== Homo sapiens KDELR1 ER lumen protein-retaining receptor 1 ==

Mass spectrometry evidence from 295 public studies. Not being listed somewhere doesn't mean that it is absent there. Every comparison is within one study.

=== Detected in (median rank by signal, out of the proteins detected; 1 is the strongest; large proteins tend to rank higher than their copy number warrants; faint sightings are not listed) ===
valve interstitial cells  rank 490 of 7600 (1 study)
IMR-90 cells  rank 500 of 7500 (1 study)
differentiated neural progenitor cells  rank 470 of 5900 (1 study)
astrocytes  rank 830 of 5600 (1 study)
bile duct  rank 790 of 4600 (1 study)
iPSC-derived endothelial cells  rank 1100 of 6700 (1 study)
cytotrophoblast progenitor cells  rank 840 of 2900 (1 study)
skin fibroblasts  rank 1200 of 4500 (3 studies, 1100 to 2800)
prostate cancer organoids  rank 1500 of 7100 (1 study)
hepatic stellate cells  rank 1400 of 6400 (1 study)
OV231 cells  rank 1500 of 7200 (1 study)
Huh7 cells (Homo sapiens with Severe acute respiratory syndrome coronavirus 2)  rank 1600 of 7600 (1 study)
pericytes  rank 1500 of 6500 (1 study)
QH cells  rank 1100 of 3500 (1 study)
astrocytes (Homo sapiens with Severe acute respiratory syndrome coronavirus 2)  rank 1400 of 5600 (1 study)
HPAF-II cells  rank 1300 of 4900 (1 study)
astrocytes (Homo sapiens with Human immunodeficiency virus 1 with Severe acute respiratory syndrome coronavirus 2)  rank 1400 of 5600 (1 study)
LGG275 astrocytoma cells  rank 1400 of 5300 (1 study)
BxPC-3 cells  rank 1200 of 3400 (2 studies)
Capan-2 cells  rank 1500 of 4900 (1 study)
H441 cells  rank 1900 of 7600 (1 study)
HPNE cells  rank 1500 of 4900 (1 study)
A549-ACE2 cells  rank 1600 of 5700 (1 study)
CuFi-5 cells  rank 1300 of 3700 (1 study)
pancreatic islets  rank 1900 of 6900 (1 study)
Merkel cell carcinoma xenograft tumor (Homo sapiens with Mus musculus)  rank 2400 of 11000 (1 study)
KM12 cells  rank 1900 of 6700 (1 study)
3D bone model  rank 1300 of 3300 (1 study)
iPSC-derived cardioids  rank 1600 of 4600 (1 study)
VCaP cells  rank 1900 of 6300 (2 studies, 1100 to 2600)
CD8+ T cell clones  rank 1300 of 2800 (1 study)
granulosa cells  rank 1600 of 4600 (1 study)
A549-ACE2 cells (Homo sapiens with Severe acute respiratory syndrome coronavirus 2)  rank 1800 of 5700 (1 study)
iPSC-derived astrocytes  rank 2000 of 6900 (2 studies, 1900 to 2000)
intracellular in epithelial cells (Pseudomonas aeruginosa with Homo sapiens)  rank 1500 of 4200 (1 study)
PSN1 cells  rank 2300 of 8900 (1 study)
A549 cells (Homo sapiens with Influenza B virus)  rank 1800 of 5300 (1 study)
myotubes  rank 1500 of 3700 (2 studies)
pancreatic duct-like organoids  rank 1600 of 4200 (1 study)
hepatocytes  rank 1600 of 4200 (2 studies, 1300 to 1900)
OV81.2 cells  rank 2100 of 7200 (1 study)
DU145 cells  rank 2000 of 6000 (1 study)
BE(2)-C cells  rank 2200 of 7400 (1 study)
RH36 cells  rank 1700 of 4300 (1 study)
293T cells (Homo sapiens with Severe acute respiratory syndrome coronavirus 2)  rank 2300 of 7600 (1 study)
HSMM-C3 cells  rank 1700 of 4100 (1 study)
A549-ACE2 cells (Homo sapiens with Severe acute respiratory syndrome-related coronavirus)  rank 2000 of 5700 (1 study)
HFF cells infected with parasites (Toxoplasma gondii with Homo sapiens)  rank 1700 of 4000 (1 study)
iPSC-derived neurons  rank 2200 of 6800 (4 studies, 1400 to 2900)
liver sinusoidal endothelial cells  rank 2300 of 6800 (1 study)
RD cells  rank 2400 of 7700 (2 studies, 2000 to 2800)
HT-1080 cells  rank 1900 of 4500 (2 studies, 1200 to 2500)
DLD-1 cells  rank 2600 of 8900 (3 studies, 1700 to 4000)
MCF7 and T47D cells  rank 2400 of 7400 (1 study)
HUVEC  rank 2500 of 7700 (2 studies, 1800 to 3100)
HT-29 cells  rank 2700 of 9100 (3 studies, 130 to 2800)
MCF7 cells  rank 2200 of 5700 (6 studies, 1800 to 4200)
NB4 cells  rank 2200 of 6000 (1 study)
SW620 cells  rank 2300 of 6500 (1 study)
MIA PaCa-2 cells  rank 2200 of 5500 (4 studies, 900 to 3000)
skeletal muscle myotubes  rank 1700 of 3400 (2 studies, 1500 to 1900)
cortical organoids  rank 1700 of 3400 (1 study)
pheochromocytoma cells  rank 1800 of 3600 (1 study)
293T cells  rank 2600 of 7600 (1 study)
HCT116 cells  rank 2500 of 7200 (11 studies, middle half 2000 to 3900)
OVCAR-3 cells  rank 2800 of 8700 (2 studies, 2000 to 3600)
BJ fibroblasts  rank 1500 of 2500 (1 study)
HepG2 cells  rank 2500 of 6700 (9 studies, middle half 2300 to 3200)
platelets  rank 1900 of 3800 (2 studies, 1000 to 2800)
N/TERT-1 keratinocytes  rank 2600 of 6900 (1 study)
pericytes (Homo sapiens with Human immunodeficiency virus 1 with Severe acute respiratory syndrome coronavirus 2)  rank 2600 of 6500 (1 study)
dermal fibroblasts  rank 2500 of 6100 (4 studies, 420 to 4700)
K029A cells  rank 2600 of 6600 (1 study)
myospheres  rank 1600 of 2500 (1 study)
THP-1 macrophages  rank 2200 of 4800 (3 studies, 1500 to 3300)
kidney cortex  rank 2600 of 6200 (1 study)
LN-229 cells  rank 1800 of 2900 (1 study)
SH-SY5Y cells  rank 2900 of 7500 (4 studies, 1300 to 4200)
urinary bladder  rank 2200 of 4600 (1 study)
sperm  rank 2400 of 5300 (2 studies, 980 to 3900)
LS1034 cells  rank 3000 of 7900 (1 study)
A549 cells (Homo sapiens with Influenza A virus)  rank 2800 of 7100 (2 studies, 2100 to 3500)
HL-60 cells  rank 2500 of 5700 (1 study)
glioblastoma stem cells  rank 1800 of 2900 (2 studies, 1500 to 2100)
A549 cells  rank 2800 of 7100 (10 studies, middle half 2000 to 3400)
HEK293T cells  rank 2700 of 6200 (13 studies, middle half 2300 to 3300)
WI-38 cells  rank 1700 of 2500 (1 study)
paraganglioma  rank 2100 of 3500 (1 study)
iPSC-derived macrophages  rank 2800 of 6400 (2 studies, 1600 to 4000)
HaCaT cells  rank 3200 of 8400 (3 studies, 1200 to 4800)
Kasumi-1 cells  rank 2700 of 5900 (1 study)
iPSC-derived dopaminergic neurons  rank 3300 of 8800 (1 study)
OE33 cells  rank 2400 of 4600 (2 studies, 2000 to 2800)
low-grade serous ovarian cancer cells  rank 2100 of 3400 (1 study)
BT-474 cells  rank 3200 of 7700 (2 studies, 2700 to 3600)
HEK293 cells  rank 3100 of 7000 (14 studies, middle half 1700 to 3500)
MM.1S cells  rank 2800 of 6100 (2 studies, 1600 to 4100)
pericytes (Homo sapiens with Severe acute respiratory syndrome coronavirus 2)  rank 3000 of 6500 (1 study)
A549 cells (Homo sapiens with Human adenovirus C serotype 5)  rank 2800 of 5600 (1 study)
HCT-15 cells  rank 2700 of 5400 (1 study)
hTERT RPE-1 cells  rank 3200 of 7100 (1 study)
patient-derived tumoroids  rank 3100 of 6600 (1 study)
exocrine pancreas  rank 3100 of 6700 (1 study)
Calu-3 cells (Homo sapiens with Severe acute respiratory syndrome coronavirus 2)  rank 3200 of 7400 (3 studies, 740 to 5100)
SW480 cells  rank 3600 of 8800 (2 studies, 2100 to 5000)
SaOS-2 cells  rank 3200 of 7000 (1 study)
U251 cells  rank 2800 of 5400 (1 study)
monocyte-derived macrophages  rank 2700 of 5000 (2 studies, 1500 to 3900)
iPSC-derived cortical neurons  rank 2600 of 4600 (1 study)
ML-2 cells  rank 3000 of 5800 (1 study)
cardiac fibroblasts  rank 2500 of 3900 (1 study)
colon organoids  rank 2300 of 3300 (1 study)
C-28/I2 cells  rank 2400 of 3800 (1 study)
cardiac organoids  rank 2500 of 3900 (1 study)
T47D cells  rank 3100 of 5900 (1 study)
22Rv1 cells  rank 3100 of 6000 (3 studies, 2200 to 4500)
glioblastoma cells  rank 3300 of 6700 (2 studies, 1800 to 4800)
liver  rank 2800 of 4800 (6 studies, 500 to 3400)
trophectoderm-like cells  rank 3800 of 8600 (1 study)
AGS cells  rank 3300 of 6500 (2 studies, 3200 to 3400)
pancreatic tumor  rank 3600 of 7600 (1 study)
ovarian clear cell carcinoma cells  rank 3200 of 6100 (1 study)
MDA-MB-231 cells  rank 3000 of 5300 (8 studies, middle half 2800 to 4400)
Ishikawa cells  rank 3400 of 6800 (1 study)
SD-1 cells  rank 3100 of 5700 (1 study)
peripheral blood leukemia cells  rank 3100 of 5700 (2 studies, 3000 to 3300)
ovarian tumor  rank 3700 of 7700 (2 studies, 2200 to 5100)
placenta barrier model  rank 3500 of 7000 (1 study)
MV4-11 cells  rank 3500 of 6700 (3 studies, 2700 to 4500)
myocardium  rank 3300 of 6000 (1 study)
Mono-Mac-6 cells  rank 3300 of 6000 (1 study)
AMO-1 cells  rank 3100 of 5300 (1 study)
Caco-2 cells (Homo sapiens with Severe acute respiratory syndrome coronavirus 2)  rank 3100 of 5200 (1 study)
KG-1a cells  rank 3300 of 6000 (1 study)
U2OS cells  rank 3300 of 5700 (4 studies, 1500 to 4400)
U-937 cells  rank 3300 of 5800 (1 study)
COR-L24 cells  rank 4000 of 8500 (1 study)
A375 cells  rank 4000 of 8500 (2 studies, 2800 to 5300)
pancreas  rank 3500 of 6200 (1 study)
proximal tubular epithelial cells  rank 3500 of 6400 (1 study)
umbilical vein endothelial cells  rank 3500 of 6000 (2 studies, 3400 to 3500)
mesangial cells  rank 3700 of 6800 (1 study)
Ewing sarcoma cells  rank 3800 of 7300 (1 study)
PLB-985 cells  rank 3500 of 5900 (1 study)
induced pluripotent stem cells  rank 4200 of 8500 (2 studies, 2300 to 6000)
leukemic stem/progenitor cells  rank 4000 of 7800 (1 study)
iPSC-derived neural cells  rank 4100 of 8300 (1 study)
iPSC-derived cardiomyocytes  rank 3700 of 6500 (1 study)
SW1463 cells  rank 4200 of 8600 (1 study)
lymphoma cell lines  rank 4400 of 9100 (1 study)
HMy2.C1R cells  rank 4000 of 7700 (1 study)
GAMG cells  rank 3800 of 7000 (2 studies, 3600 to 4100)
PC-3 cells  rank 3500 of 5700 (4 studies, 1500 to 4400)
coronary artery endothelial cells  rank 3200 of 4800 (1 study)
lung microvascular endothelial cells  rank 3100 of 4600 (1 study)
mobilized peripheral blood CD34+ cells  rank 4200 of 8300 (1 study)
organotypic epidermis  rank 3800 of 6700 (1 study)
A673 cells  rank 3800 of 6300 (1 study)
K562 cells  rank 4200 of 7900 (4 studies, 3100 to 5900)
RS4;11 cells  rank 3600 of 5800 (1 study)
KG-1 cells  rank 3700 of 6000 (1 study)
cultured adipocytes  rank 3700 of 6000 (1 study)
synovial membrane  rank 4000 of 7000 (1 study)
NT2-D1 cells  rank 3400 of 4800 (1 study)
U-87 MG cells  rank 4200 of 7400 (1 study)
KURAMOCHI cells  rank 3500 of 5100 (1 study)
RCC4 cells  rank 3900 of 6300 (1 study)
HAP1 cells  rank 4100 of 7100 (5 studies, 1300 to 4500)
OCI-AML3 cells  rank 3800 of 6000 (1 study)
Jurkat cells  rank 4500 of 8300 (2 studies, 3900 to 5100)
liver metastasis  rank 4200 of 7000 (1 study)
RKO cells  rank 4300 of 7300 (2 studies, 4200 to 4400)
glioma stem cells  rank 4200 of 7000 (3 studies, 1200 to 6900)
MEG-01 cells  rank 4300 of 7300 (2 studies)
Hep3B2.1-7 cells  rank 4100 of 6600 (1 study)
intestinal organoid monolayers (Homo sapiens with microbial community)  rank 4100 of 6300 (1 study)
D283 Med cells  rank 5000 of 9600 (1 study)
EBC-1 cells  rank 4400 of 7100 (1 study)
blood outgrowth endothelial cells  rank 4800 of 8300 (1 study)
colon goblet cells  rank 4400 of 6800 (1 study)
OCI-AML2 cells  rank 4200 of 6100 (1 study)
colorectal cancer organoids  rank 4300 of 6400 (1 study)
GSC456 glioblastoma stem cells  rank 4600 of 7000 (1 study)
SNU-423 cells  rank 4500 of 6600 (1 study)
TT cells  rank 5000 of 8100 (1 study)
head and neck squamous cell carcinoma tumor  rank 5300 of 9200 (1 study)
MDA-MB-468 cells  rank 4600 of 6700 (1 study)
medulloblastoma  rank 4800 of 7200 (1 study)
liver endothelial cells  rank 5500 of 8400 (1 study)
BT-20 cells  rank 5400 of 8100 (1 study)
NALM-6 cells  rank 5500 of 8100 (1 study)
kidney endothelial cells  rank 5700 of 8500 (1 study)
cardiac endothelial cells  rank 5900 of 8400 (1 study)
NCI-H660 cells  rank 6400 of 9500 (1 study)
SNU-C5 cells (Homo sapiens with Escherichia coli)  rank 6300 of 9100 (1 study)
LS180 cells  rank 7600 of 11000 (1 study)

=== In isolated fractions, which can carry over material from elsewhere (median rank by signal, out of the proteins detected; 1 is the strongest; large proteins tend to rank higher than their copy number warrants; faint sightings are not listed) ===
IMR-90 cells, soluble fraction  rank 200 of 7100 (1 study)
lung, extracellular vesicles  rank 140 of 1800 (1 study)
ascites, extracellular vesicles  rank 230 of 2900 (1 study)
cerebral cortex, sarkosyl-insoluble fraction  rank 210 of 1800 (1 study)
HEK293T cells, mitochondria  rank 300 of 2900 (1 study)
neuroblastoma xenograft, plasma membrane  rank 440 of 4300 (1 study)
HCT116 cells, nucleus  rank 560 of 4700 (1 study)
NGP cells, plasma membrane  rank 630 of 5500 (1 study)
Kelly cells, plasma membrane  rank 540 of 3400 (1 study)
IMR-90 cells, insoluble fraction  rank 810 of 7300 (1 study)
MM.1S cells, cell surface  rank 520 of 2900 (1 study)
U2OS cells, mitochondrial membranes  rank 620 of 3600 (1 study)
RS4;11 cells, cell surface  rank 560 of 2600 (1 study)
IMR-5 cells, plasma membrane  rank 810 of 4500 (1 study)
HCT116 cells, membranes  rank 780 of 3800 (1 study)
NBL-S cells, plasma membrane  rank 950 of 4800 (1 study)
AMO-1 cells, cell surface  rank 800 of 3400 (1 study)
fibroblasts, mitochondria-enriched membranes  rank 900 of 3100 (1 study)
U2OS cells, mitochondria-enriched membranes  rank 1000 of 3900 (1 study)
SK-N-AS cells, plasma membrane  rank 1100 of 4400 (1 study)
NB-EBC1 cells, plasma membrane  rank 1400 of 5000 (1 study)
iPSC-derived cardiac fibroblast matrix, decellularized extracellular matrix  rank 1600 of 5700 (1 study)
glioblastoma cells, mitochondria-associated membranes  rank 2200 of 7500 (1 study)

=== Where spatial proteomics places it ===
endoplasmic reticulum  MRC-5 cells, fibroblasts

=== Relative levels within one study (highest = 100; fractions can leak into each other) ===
biliary tract cancer cell lines 100, thyroid cancer cells 96, kidney cancer cell lines 87, central nervous system cancer cell lines 77, down to haematopoietic and lymphoid cancer cell lines 34
hepatic stellate cells 100, hepatocytes 60, liver sinusoidal endothelial cells 41, Kupffer cells 9
RS4;11 cells cell surface 100, EBV B lymphoblastoid cells cell surface 68, REH cells cell surface 67
NB4 cells 100, HL-60 cells 82, Kasumi-1 cells 68, ML-2 cells 60, down to SET-2 cells 20
COR-L24 cells 100, TT cells 48, KYSE-270 cells 24, SU.86.86 cells 22
iPSC-derived endothelial cells 100, HUVEC 55, induced pluripotent stem cells 38

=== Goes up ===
22Rv1 prostate cancer cells vs benign RWPE-1 cells, both in MEM, in human 22Rv1 prostate cancer cells vs human RWPE-1 benign prostate epithelial cells: 2.1-fold (n=3)
ITM2B knockdown vs control, in migrasomes purified from human 786-O renal carcinoma cells: 1.8-fold (n=3)
3D culture vs 2D adherent culture, control shGFP cells, in human A673 Ewing sarcoma cells: 1.4-fold (n=3)
adrenocortical tumour vs normal adrenal tissue, in adrenal gland tissue from children: 2-fold (n=32)
FBL knockdown vs scrambled control, 96 h, in cultured human cells: 2.3-fold (n=3)
doxycycline-induced EWSR1-FLI1 knockdown vs untreated, in human EW-1 Ewing sarcoma cells with doxycycline-inducible EWSR1-FLI1 shRNA: 1.6-fold (n=3)
auxin-induced UPF1 depletion (24 h) vs DMSO, in human HCT116 cells with auxin-inducible degron-tagged UPF1: 2-fold (n=4)
abasic-modified miR-34a vs negative control siRNA, in human HEK293T cells: 1.3-fold (n=5)
PSTK knockout vs wild type, both treated with BSO, in human HT-1080 cells: 2.1-fold (n=5)
10 mM FAC with copper vs 10 mM FAC alone, in human Huh7 hepatoma cells: 1.6-fold (n=4)
hydrogen peroxide (2 h, lysed 24 h later) vs untreated, in proliferative early-passage human IMR90 lung fibroblasts: 1.9-fold (n=3)
day 1 vs day 0 of neuronal differentiation, in H9 human embryonic stem cells differentiating into induced neurons by NGN2 induction: 2.5-fold (n=2)
day 2 vs day 0 of neuronal differentiation, in H9 human embryonic stem cells differentiating into induced neurons by NGN2 induction: 2.7-fold (n=2)
day 4 vs day 0 of neuronal differentiation, in H9 human embryonic stem cells differentiating into induced neurons by NGN2 induction: 2.3-fold (n=2)
day 6 vs day 0 of neuronal differentiation, in H9 human embryonic stem cells differentiating into induced neurons by NGN2 induction: 2.4-fold (n=2); this study has 3 more such comparisons
iPSC-derived endothelial cells (day 21) vs undifferentiated iPSCs, in human iPSC-derived endothelial cells vs human induced pluripotent stem cells: 2.8-fold (n=3)
day 17 of differentiation vs day 0, in human induced pluripotent stem cells differentiated into keratinocytes in culture: 2.4-fold (n=5)
day 11 of differentiation vs day 0 iPSCs, in human Ff-I01 iPSCs differentiated into hepatocyte-like cells in 2D culture: 1.8-fold (n=3)
day 13 of differentiation vs day 0 iPSCs, in human Ff-I01 iPSCs differentiated into hepatocyte-like cells in 2D culture: 2-fold (n=3)
day 17 of differentiation vs day 0 iPSCs, in human Ff-I01 iPSCs differentiated into hepatocyte-like cells in 2D culture: 5.3-fold (n=2)
day 21 of differentiation vs day 0 iPSCs, in human Ff-I01 iPSCs differentiated into hepatocyte-like cells in 2D culture: 4.6-fold (n=3)
differentiation day 3 (72 h) vs proliferating myoblasts (day -1), in immortalized human KM155C25 skeletal muscle satellite cells: 1.5-fold (n=3)
differentiation day 4 (96 h) vs proliferating myoblasts (day -1), in immortalized human KM155C25 skeletal muscle satellite cells: 1.5-fold (n=3)
hepatocellular carcinoma tumor vs adjacent non-tumor tissue, in liver tissue from patients with hepatocellular carcinoma: 1.7-fold (n=124)
10 nM R1881 vs ethanol vehicle, in human LNCaP cells grown in charcoal-stripped serum medium: 1.6-fold (n=3)
compound T (48 h) vs DMSO, in human LNCaP cells: 2.5-fold (n=3)
TGF-β1 (10 days) vs untreated, in human MCF10A cells: 2.4-fold (n=2)
co-culture with MDA-MB-231 cells (24 h, Transwell) vs culture alone, in human MCF7 breast cancer cells: 1.4-fold (n=3)
palbociclib (7 days) vs DMSO, in serum-containing medium, in human MDA-MB-231 breast cancer cells: 2.1-fold (n=2)
palbociclib (7 days) vs DMSO, serum-free medium for the last 24 h, in human MDA-MB-231 breast cancer cells: 1.9-fold (n=3)
doxycycline-induced EWSR1-FLI1 knockdown vs untreated, in human MHH-ES-1 Ewing sarcoma cells with doxycycline-inducible EWSR1-FLI1 shRNA: 1.7-fold (n=3)
RMC-7977 (168 h) vs DMSO, in human PANC-1 pancreatic cancer cells: 1.7-fold (n=3)
5 uM brequinar (24 h) vs DMSO, in human PaTu-8988T pancreatic cancer cells: 1.3-fold (n=3)
palbociclib alone (enlarged) vs palbociclib plus Torin1 for 6 days, in human RPE1 cells arrested in G1 with palbociclib: 2.3-fold (n=3)
10 µM TBBPA vs DMSO (8 days), in in vitro differentiated human SGBS adipocytes: 2-fold (n=4)
10 µM TCBPA vs DMSO (8 days), in in vitro differentiated human SGBS adipocytes: 1.5-fold (n=4)
differentiation for 10 days vs undifferentiated, wild type, in human SH-SY5Y neuroblastoma cells: 1.6-fold (n=3)
reconditioning with whole blood vs decellularized, in tissue-engineered human veins: 1.3-fold (n=15)

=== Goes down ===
SARS-CoV-2 infection vs mock, in primary human brain astrocytes cultured from healthy cortical tissue: 1.9-fold (n=3)
HIV-1 and SARS-CoV-2 co-infection vs mock, in primary human brain astrocytes cultured from healthy cortical tissue: 1.9-fold (n=3)
LYSET knockout vs wild type, in lysosomes purified from human HEK293T cells: 2.5-fold (n=3)
iPSC 201B7 vs parental dermal fibroblasts, in human induced pluripotent stem cells 201B7 vs human dermal fibroblasts HDF1388 in culture: 1.6-fold (n=3)
passage 0 vs day 17 of differentiation, in human induced pluripotent stem cells differentiated into keratinocytes in culture: 1.8-fold (n=5)

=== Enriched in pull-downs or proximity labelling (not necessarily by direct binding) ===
FLAG-PLIN5 pull-down vs FLAG-β-Gal pull-down, in anti-FLAG pull-downs from human AC16 cardiomyocytes: 6.8-fold (n=3)
FLAG-PLIN5(Δ461-463) pull-down vs FLAG-β-Gal pull-down, in anti-FLAG pull-downs from human AC16 cardiomyocytes: 2.3-fold (n=3)
x-alk-IAA probe with UV vs DMSO vehicle, in neutravidin pull-downs of clicked probe-labeled proteins from human epithelial cancer cells: 20-fold (n=4)
x-alk-IAA probe with UV vs without UV, in neutravidin pull-downs of clicked probe-labeled proteins from human epithelial cancer cells: 22-fold (n=4)
x-alk-TA probe with UV vs without UV, in neutravidin pull-downs of clicked probe-labeled proteins from human epithelial cancer cells: 4.2-fold (n=4)
wild-type envelope pull-down vs control pull-down, in anti-FLAG pull-downs from human HaCaT keratinocytes expressing FLAG-tagged dengue virus envelope protein: 7.9-fold (n=3)
E273T envelope pull-down vs control pull-down, in anti-FLAG pull-downs from human HaCaT keratinocytes expressing FLAG-tagged dengue virus envelope protein: 17-fold (n=3)
TurboID-UPF3B wild type vs TurboID control, in proximity-labelled proteins in human Flp-In T-REx 293 UPF3B knockout cells: quantified only in UPF3B wild type (n=3)
wild-type GCase pull-down vs empty vector control, in anti-FLAG pull-downs from human Flp-In T-REx HEK293 cells inducibly expressing V5-FLAG-tagged GCase or empty vector: 14-fold (n=2)
E326K GCase pull-down vs empty vector control, in anti-FLAG pull-downs from human Flp-In T-REx HEK293 cells inducibly expressing V5-FLAG-tagged GCase or empty vector: 14-fold (n=2)
L444P GCase pull-down vs empty vector control, in anti-FLAG pull-downs from human Flp-In T-REx HEK293 cells inducibly expressing V5-FLAG-tagged GCase or empty vector: 9.1-fold (n=2)
TMEM192-3xHA vs TMEM192-2xFLAG IP, in parental cells, in lysosome immunoprecipitations from human 293T cells expressing tagged TMEM192: quantified only in PAR HA LysoIP (n=4)
TMEM192-3xHA vs TMEM192-2xFLAG IP, in TECPR2 mutant cells, in lysosome immunoprecipitations from human 293T cells expressing tagged TMEM192: quantified only in MUT HA LysoIP (n=4)
ARL6IP1 homodimer (V1-ARL6IP1/V2-ARL6IP1) pull-down vs Venus control, in GFP-Trap pull-downs from human HEK293T cells transiently expressing split-Venus constructs: 6.5-fold (n=3)
ARL6IP1-FAM134B heterodimer (V1-ARL6IP1/V2-FAM134B) pull-down vs Venus control, in GFP-Trap pull-downs from human HEK293T cells transiently expressing split-Venus constructs: 10-fold (n=3)
FAM134C homodimer pull-down vs Venus fragments alone, in anti-GFP pull-downs from human HEK293T cells transiently expressing split-Venus fragments: quantified only in FAM134C homodimer (n=3)
FAM134B BiCAP pull-down vs control vector pull-down, in anti-GFP BiCAP pull-downs from human HEK293T cells co-expressing V1 and V2 constructs: 4-fold (n=3)
FAM134B BiCAP pull-down vs control vector pull-down, both with Torin 1, in anti-GFP BiCAP pull-downs from human HEK293T cells co-expressing V1 and V2 constructs: 5.4-fold (n=3)
wild-type envelope pull-down vs control pull-down, in anti-FLAG pull-downs from human Huh7 cells expressing FLAG-tagged dengue virus envelope protein: 20-fold (n=3)
E273T envelope pull-down vs control pull-down, in anti-FLAG pull-downs from human Huh7 cells expressing FLAG-tagged dengue virus envelope protein: 18-fold (n=3)
ZDHHC20(Y181G) vs wild-type ZDHHC20, both labelled with 18-Bz probe, in probe-labelled, click-enriched proteins from human PANC-1 cells overexpressing ZDHHC20: 2-fold (n=4)
OB-b3 probe (1 µM) vs null probe (20 µM), in biotin-azide Neutravidin pull-downs of photo-crosslinked probe-labelled proteins from human SJSA-1 cells: 6.1-fold (n=4)
OP-1 probe (10 µM) vs null probe (20 µM), in biotin-azide Neutravidin pull-downs of photo-crosslinked probe-labelled proteins from human SJSA-1 cells: 4.1-fold (n=4)
PP-2 probe (5 µM) vs null probe (20 µM), in biotin-azide Neutravidin pull-downs of photo-crosslinked probe-labelled proteins from human SJSA-1 cells: 4.3-fold (n=4)
NS4B BioID vs negative control, in BioID proximity-labelled proteins from human T-REx HEK293 cells: 7.9-fold (n=4)
GFP-FAM134B pull-down vs GFP alone, in anti-GFP pull-downs from human U2OS cells: quantified only in FAM134B DMSO (n=3)

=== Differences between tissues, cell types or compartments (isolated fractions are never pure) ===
blood outgrowth endothelial cells vs umbilical vein endothelial cells, both untreated, in Homo sapiens: 3-fold higher (n=3)
fibroblasts vs embryonic stem cells, in Homo sapiens: 1.6-fold higher (n=3)
islets vs exocrine tissue, non-pregnant, in Homo sapiens: 1.9-fold higher (n=6)